Title: MARVELD3 (MARVEL domain-containing protein 3) in Homo sapiens [Q96A59]

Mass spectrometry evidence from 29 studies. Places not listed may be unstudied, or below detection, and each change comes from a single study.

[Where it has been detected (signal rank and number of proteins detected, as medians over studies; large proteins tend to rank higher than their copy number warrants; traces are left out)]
• Caco-2 cells (Homo sapiens with Severe acute respiratory syndrome coronavirus 2) | rank 2800 of 7400 (1 study)
• Caco-2 cells | rank 2900 of 7400 (1 study)
• Calu-3 cells | rank 3400 of 7400 (1 study)
• keratinocytes | rank 2500 of 3800 (1 study)
• Calu-3 cells (Homo sapiens with Severe acute respiratory syndrome coronavirus 2) | rank 3700 of 7400 (1 study)
• HEK293 cells | rank 4500 of 11000 (1 study)
• induced pluripotent stem cells | rank 4000 of 6900 (2 studies, 3300 to 4600)
• BT-20 cells | rank 4500 of 8100 (1 study)
• KM12L4a cells | rank 3900 of 5600 (1 study)
• GP2d cells | rank 4300 of 6700 (1 study)
• MCF7 cells | rank 4800 of 8400 (2 studies, 4800 to 4900)
• SNU-C5 cells (Homo sapiens with Escherichia coli) | rank 5000 of 9100 (1 study)
• induced hepatocytes | rank 4100 of 5900 (1 study)
• SW1463 cells | rank 5100 of 8600 (1 study)
• SNU-C5 cells | rank 4900 of 8000 (1 study)
• colon organoids | rank 4800 of 7400 (1 study)
• HT-29 cells | rank 6200 of 9400 (2 studies)
• LS180 cells | rank 7600 of 11000 (1 study)

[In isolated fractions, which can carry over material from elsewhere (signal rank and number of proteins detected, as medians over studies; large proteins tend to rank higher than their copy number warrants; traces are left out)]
• amniotic fluid, extracellular vesicles | rank 740 of 3400 (1 study)

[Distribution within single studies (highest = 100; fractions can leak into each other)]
• upper aerodigestive tract cancer cell lines 100, endometrium cancer cell lines 74, pancreas cancer cell lines 60, stomach cancer cell lines 43, down to thyroid cancer cells 4
• HCC1954 cells 100, HCC70 cells 88, LCC2 cells 75, HCC1187 cells 74, down to BT-549 cells 35
• BT-20 cells 100, HCC1419 cells 80, SUM149PT cells 66, HCC38 cells 43, down to MDA-MB-157 cells 19

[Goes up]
• alpha variant SARS-CoV-2 (7 days) vs not infected [human Calu-3 lung adenocarcinoma cells]: 1.4-fold (n=3)
• Q-VD-OPh vs DMSO vehicle [normal human epidermal keratinocytes cultured from neonatal foreskin]: quantified only in Q-VD-OPh (n=3)
• CB039 (24 h) vs DMSO [human HCT-116 colon cancer cells]: 2.1-fold (n=4)
• hypoxia (1% O2, 1 week) vs normoxia (21% O2) [human HEK293 wild-type cells]: 2.2-fold (n=3)
• day 1 vs day 0 of neuronal differentiation [H9 human embryonic stem cells differentiating into induced neurons by NGN2 induction]: 1.4-fold (n=2)
• day 17 of differentiation vs day 0 [human induced pluripotent stem cells differentiated into keratinocytes in culture]: 1.8-fold (n=5)
• day 7 of differentiation vs day 0 iPSCs [human Ff-I01 iPSCs differentiated into hepatocyte-like cells in 2D culture]: 2.6-fold (n=3)
• day 9 of differentiation vs day 0 iPSCs [human Ff-I01 iPSCs differentiated into hepatocyte-like cells in 2D culture]: 3.6-fold (n=3)
• day 11 of differentiation vs day 0 iPSCs [human Ff-I01 iPSCs differentiated into hepatocyte-like cells in 2D culture]: 5.3-fold (n=3)
• day 13 of differentiation vs day 0 iPSCs [human Ff-I01 iPSCs differentiated into hepatocyte-like cells in 2D culture]: 4.6-fold (n=3)
• day 21 of differentiation vs day 0 iPSCs [human Ff-I01 iPSCs differentiated into hepatocyte-like cells in 2D culture]: 7.1-fold (n=3)
• 5 uM brequinar (24 h) vs DMSO [human PaTu-8902 pancreatic cancer cells]: 1.4-fold (n=3)
• 500 nM brequinar (7 days) vs DMSO [human PaTu-8902 pancreatic cancer cells]: 1.7-fold (n=3)
• 5 uM brequinar (7 days) vs DMSO [human PaTu-8902 pancreatic cancer cells]: 1.6-fold (n=3)

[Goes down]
• gefitinib-resistant HCC827/GR vs parental HCC827 [human HCC827 lung adenocarcinoma cells]: quantified only in HCC827 parental (n=3)
• day 2 vs day 0 of neuronal differentiation [H9 human embryonic stem cells differentiating into induced neurons by NGN2 induction]: 2.3-fold (n=2)
• day 4 vs day 0 of neuronal differentiation [H9 human embryonic stem cells differentiating into induced neurons by NGN2 induction]: 11-fold (n=2)
• day 6 vs day 0 of neuronal differentiation [H9 human embryonic stem cells differentiating into induced neurons by NGN2 induction]: 44-fold (n=2)
• day 12 vs day 0 of neuronal differentiation [H9 human embryonic stem cells differentiating into induced neurons by NGN2 induction]: quantified only in day 0 (n=2)
• hypoxia vs normoxia, both at pH 6.4 [human SW1222 colorectal cancer cells]: 3.5-fold (n=3)

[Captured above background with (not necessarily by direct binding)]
• GFP-TSPN6 pull-down vs GFP alone [anti-GFP pull-downs from human MCF-7 cells overexpressing GFP-tagged proteins vs anti-GFP pull-downs from human MCF-7 cells overexpressing GFP]: quantified only in GFP-TSPN6 (n=4)

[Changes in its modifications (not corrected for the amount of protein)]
• T123 phosphorylation (Q96A59): 10% serum (10 min) vs untreated [human BT-474 cells]: 1.7-fold lower (n=4)